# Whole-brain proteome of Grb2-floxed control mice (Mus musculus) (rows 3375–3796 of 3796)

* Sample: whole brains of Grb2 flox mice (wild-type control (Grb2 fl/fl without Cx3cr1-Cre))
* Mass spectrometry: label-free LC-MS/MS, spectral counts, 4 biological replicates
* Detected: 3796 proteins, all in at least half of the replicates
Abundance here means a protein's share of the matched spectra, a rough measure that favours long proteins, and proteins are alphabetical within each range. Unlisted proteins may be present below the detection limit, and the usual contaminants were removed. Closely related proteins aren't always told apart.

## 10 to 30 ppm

* Aatk
* Abcb8
* Abcg2
* Abhd10
* Abhd14b
* Abhd17b
* Abraxas2
* Acads
* Ache
* Acp6
* Acsf3
* Adam10
* Adam11
* Adam9
* Adcyap1r1
* Adnp
* Aida
* Akap1
* Akap8l
* Als2
* Amigo1
* Anapc2
* Ankar
* Anxa11
* Ap1s2
* Arfip1
* Arhgap12
* Arid1a
* Armh3
* Armt1
* Arvcf
* Asic1
* Atg5
* Atrn
* Atrx
* Atxn7l3b
* B3glct
* Baiap3
* Bcam
* Bcap31
* Bckdhb
* Bckdk
* Bola1
* Bpgm
* Brcc3
* Brinp2
* Brpf3
* Bzw2
* C1qa
* C1qtnf4
* Ca10
* Cacna2d2
* Cacnb3
* Camlg
* Capn1
* Carhsp1
* Carmil1
* Cbarp
* Cbl
* Cbln1
* Cbs
* Ccn3
* Ccsap
* Cd82
* Cd9
* Cdc23
* Cdh11
* Cdip1
* Cdk9
* Cdkn2aip
* Cds1
* Celf6
* Ces1c
* Cetn2
* Cfap418
* Chadl
* Chchd6
* Chmp2a
* Chmp3
* Chn1
* Chtop
* Cisd2
* Clec16a
* Clptm1l
* Clstn3
* Cmip
* Cnpy4
* Cnst
* Cntn2
* Cntn3
* Cntn6
* Cog7
* Col1a1
* Commd9
* Cpne8
* Cpped1
* Cpsf3
* Crtac1
* Crtc1
* Crybb1
* Csdc2
* Ctu2
* Cuedc2
* Cyb5r1
* Cybc1
* Cygb
* Dab1
* Dctn6
* Ddi2
* Ddx21
* Dgkd
* Dhfr
* Dhx29
* Diaph1
* Dido1
* Dlgap1
* Dlgap3
* Dmxl1
* Dnah10
* Dnajc16
* Dock10
* Dock7
* Dtd2
* Dtx3
* Dtymk
* Eef1e1
* Efnb1
* Efnb2
* Eif4ebp2
* Elmod1
* Elovl4
* Endog
* Enpp5
* Eogt
* Epb41
* Epg5
* Ergic3
* Eri3
* Esrp2
* F13a1
* Fah
* Fam185a
* Fam3c
* Fbxo42
* Fga
* Fgb
* Fgg
* Fkbp1b
* Flii
* Fmo1
* Fn3k
* Fxyd7
* Galk2
* Gan
* Glmn
* Glyr1
* Gm2663
* Gm58354
* Gnai3
* Gopc
* Gria4
* Grin3a
* Grip1
* Gyg1
* Hace1
* Hdac11
* Hint3
* Hmbs
* Hmgcs2
* Hnmt
* Homer3
* Hpx
* Hspa14
* Iba57
* Igsf1
* Ikbkg
* Ilkap
* Irf2bpl
* Itgb2
* Ivl
* Jakmip1
* Jup
* Kcnip4
* Kcnma1
* Kctd8
* Kdm1a
* Khdrbs3
* Kiaa1549
* Kidins220
* Kng1
* Ksr1
* Ksr2
* Kyat1
* Larp4b
* Lgi3
* Lman1
* Lmbrd2
* Lrrc8b
* Lrrtm2
* Lrsam1
* Lsm12
* Lsm6
* Ltn1
* Macrod2
* Maip1
* Manf
* Map2k7
* Map4k5
* Map7
* Mcee
* Mga
* Miga1
* mKIAA0450
* Mlc1
* Mrpl1
* Mrpl2
* Mrpl22
* Mrpl23
* Mrpl24
* Mrpl28
* Mrpl41
* Mrpl44
* Mrpl47
* Mrps15
* Mrps17
* Mrps9
* Msto1
* Mt1
* Mterf2
* Mtmr6
* Naa50
* Nat14
* Nck2
* Ncoa5
* Ncoa7
* Ndufa7
* Ndufb5
* Nelfb
* Nemf
* Nfia
* Nlgn1
* Nt5c3a
* Nt5c3b
* Nudcd1
* Nudt2
* Nudt9
* Numb
* Nup214
* Nup35
* Nup58
* Nup98
* Nwd2
* Odr4
* Opalin
* Otud7b
* Oxsm
* Parp1
* Pcdhgc5
* Pcid2
* Pcna
* Pcyt1a
* Pde12
* Pde6d
* Pelo
* Phkb
* Pi4kb
* Pigk
* Pigu
* Pik3ca
* Pir
* Pla2g15
* Plod3
* Pmvk
* Pnkd
* Pnpla6
* Pnpt1
* Poglut1
* Ppcs
* Ppp1r11
* Ppp1r12b
* Ppp1r14c
* Ppp4c
* Ppp4r4
* Pptc7
* Prkaa1
* Prkag1
* Prom1
* Prpf40a
* Prx
* Psap
* Psd2
* Ptpn1
* Ptpn9
* Pum1
* Rab24
* Rab27b
* Rab33a
* Rabepk
* Ralgps1
* Rb1cc1
* Rbsn
* Rcan1
* Rcc1
* Rdh13
* Rexo2
* Rgma
* Rgs12
* Rhot2
* Rims2
* Ripor2
* Rmdn1
* Rmdn3
* Rpa1
* Rprd1b
* Rps6ka3
* Rras
* Rtl8b
* Rufy2
* Sdcbp
* Sec62
* Selenot
* Sema4a
* Serpina1d
* Serpini1
* Sgpl1
* Shank3
* Skic3
* Slc12a9
* Slc24a3
* Slc25a10
* Slc25a25
* Slc25a42
* Slc30a1
* Slc39a7
* Slc44a1
* Slc4a8
* Slc6a7
* Slc7a11
* Smchd1
* Smdt1
* Smg9
* Smpd1
* Snu13
* Snx15
* Snx18
* Snx32
* Spast
* Spin1
* Sptbn4
* Srpk1
* Srrm1
* Srsf10
* Srsf6
* Ssrp1
* Stk25
* Stmn2
* Stn1
* Stx18
* Sumo1
* Sv2c
* Sympk
* Syt6
* Syvn1
* Tagln
* Tango2
* Tbc1d10a
* Tbc1d5
* Tbc1d9b
* Tbce
* Tbcel
* Tbl2
* Tecpr2
* Tenm3
* Tgm2
* Tgoln1
* Tle1
* Tm9sf4
* Tmeff1
* Tmem14c
* Tmem165
* Tmem178b
* Tmem214
* Tnfrsf21
* Tomm22
* Tpd52l1
* Tpm2
* Trappc14
* Trip11
* Tsc22d1
* Ttc19
* Tubb1
* Tubgcp3
* Txndc9
* Txnrd2
* Uap1
* Ubap2
* Ube2e3
* Ube2r2
* Ube3b
* Ubl7
* Ubr1
* Ubtf
* Ubxn7
* Umps
* Urod
* Vamp3
* Vps41
* Vps8
* Vti1a
* Wasf2
* Wdr18
* Wdr45
* Wdr6
* Wrnip1
* Ybx3
* Ylpm1
* Yme1l1
* Ythdc2
* Zc3h7b
* Zdhhc5
* Zfyve1
* Zpr1